KIF24 (Kinesin-like protein KIF24), Homo sapiens

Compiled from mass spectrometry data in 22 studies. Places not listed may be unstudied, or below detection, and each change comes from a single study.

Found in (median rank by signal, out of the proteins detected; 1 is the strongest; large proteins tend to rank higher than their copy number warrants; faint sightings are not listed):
* esophagus; #1400 of 3400 (1 study)
* heart left ventricle; #1500 of 2500 (1 study)
* OCI-Ly1 cells; #5300 of 7900 (1 study)

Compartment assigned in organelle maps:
* microtubule cytoskeleton; HEK293 cells
* nucleus/chromatin (UniProt gives cytoplasm and cytoskeleton); U2OS cells

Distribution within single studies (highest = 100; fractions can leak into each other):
* BT-549 cells 100, HCC70 cells 85, HCC1937 cells 68, HCC1187 cells 54, down to LCC2 cells 43

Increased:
* human DLD-1 colorectal cancer cells | WEHI-092 (10 µM, 6 h) vs DMSO | 4.9× (n=5)
* human DLD-1 colorectal adenocarcinoma cells | WEHI-092 (6 h) vs DMSO | 4.9× (n=5)
* human HEK293T cells | MLN4924 vs DMSO in cysteine-free medium | 2.4× (n=4)
* human MEL202 uveal melanoma cells with SF3B1 R625G mutation | talazoparib (50 nM, 48 h) vs DMSO | 1.6× (n=3)
* human NCI-H1944 lung adenocarcinoma cells | IFN-γ (48 h) vs no IFN-γ, both with PTP4A1 siRNA | 1.7× (n=3)
* human U251 glioblastoma cells under continuous temozolomide treatment | temozolomide for 3 days vs untreated | 1.5× (n=5)
* human U251 glioblastoma cells under continuous temozolomide treatment | temozolomide for 6 days vs untreated | 1.6× (n=5)

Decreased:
* human A431 epidermoid carcinoma cells | gefitinib (48 h) vs untreated, both with control siRNA | 1.3× (n=3)
* human HMC3 microglial cells | narciclasine (24 h) vs DMSO | 2.1× (n=3)

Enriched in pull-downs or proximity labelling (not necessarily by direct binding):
* anti-HA pull-downs from human cultured cells arrested in mitosis with nocodazole and treated with BI-2536 | PLK1-3HA pull-down vs control pull-down | 14× (n=6)
* streptavidin pull-downs of biotinylated proteins from human HEK293 (Flp-In T-REx) cells expressing PSMA4-miniTurbo vs streptavidin pull-downs of biotinylated proteins from human HEK293 (Flp-In T-REx) cells expressing miniTurbo alone | PSMA4-miniTurbo pull-down vs miniTurbo-only control pull-down, both untreated | 2.6× (n=4)
* anti-GFP pull-downs from human HEK293T cells transiently expressing GFP-fusion proteins | GFP-TRIB3 pull-down vs GFP alone | quantified only in TRIB3 WT (n=3)
* anti-GFP pull-downs from human HEK293T cells transiently expressing GFP-fusion proteins | GFP-TRIB3 N-terminal deletion pull-down vs GFP alone | quantified only in TRIB3 dN (n=3)
* anti-GFP pull-downs from human HEK293T cells transiently expressing GFP-fusion proteins | GFP-TRIB3 C-terminal deletion pull-down vs GFP alone | quantified only in TRIB3 dC (n=3)
* streptavidin pull-downs of APEX2-labelled proteins from human HEK293T cells expressing APEX2 fusion constructs | wild-type ZFP36L1-APEX2 pull-down vs GFP-APEX2 control | 5.3× (n=3)
* streptavidin pull-downs of APEX2-labelled proteins from human HEK293T cells expressing APEX2 fusion constructs | ZFP36L1 zinc-finger mutant-APEX2 pull-down vs GFP-APEX2 control | 2× (n=3)
* streptavidin pull-downs of biotinylated proteins from human HEK293 T-REx cells expressing miniTurboID-V5 | PRICKLE2 miniTurboID vs miniTurboID alone | 3.4× (n=5)
* streptavidin pull-downs of biotinylated proteins from human HEK293 T-REx cells expressing miniTurboID-V5 | PRICKLE3 miniTurboID vs miniTurboID alone | 4.3× (n=5)
* anti-HA pull-downs from human SH-SY5Y cells stably expressing HA-FLAG-tagged proteins | HA-FLAG-CCNF pull-down vs HA-FLAG-TBC1D7 pull-down | quantified only in CCNF bait (n=3)

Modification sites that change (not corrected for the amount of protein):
* S1275 phosphorylation (Q5T7B8): human BT-474 cells | 10% serum (10 min) vs untreated | 4.8× lower (n=4)
* S1275 phosphorylation (Q5T7B8): human OVCAR5 ovarian cancer cells | cisplatin for 24 h vs untreated, V5-CT45 cells | quantified only in CT45 untreated (n=4)
* S574 phosphorylation (Q5T7B8): human OVCAR5 ovarian cancer cells | cisplatin for 24 h vs untreated, V5 control cells | 2.4× higher (n=4)
* S879 phosphorylation (Q5T7B8): human DLD-1 cells | 10% serum (10 min) vs untreated | 2.1× lower (n=4)
* S879 phosphorylation (Q5T7B8): human HaCaT cells | 10% serum (10 min) vs untreated | 3.7× lower (n=4)
* S909 phosphorylation (Q5T7B8): human OVCAR5 ovarian cancer cells | cisplatin for 24 h vs untreated, V5 control cells | 1.9× higher (n=4)
* S909 phosphorylation (Q5T7B8): human OVCAR5 ovarian cancer cells | cisplatin for 24 h vs untreated, V5-CT45 cells | 2.9× higher (n=4)
* S909 phosphorylation (Q5T7B8): human U251 glioblastoma cells | 10 µM ALGERNON (72 h) vs untreated | 1.6× higher (n=4)
* S911 phosphorylation (Q5T7B8): human OVCAR5 ovarian cancer cells | cisplatin for 24 h vs untreated, V5-CT45 cells | 2.2× higher (n=4)
* S911 phosphorylation (Q5T7B8): human U251 glioblastoma cells | 10 µM ALGERNON (72 h) vs untreated | 2.7× higher (n=4)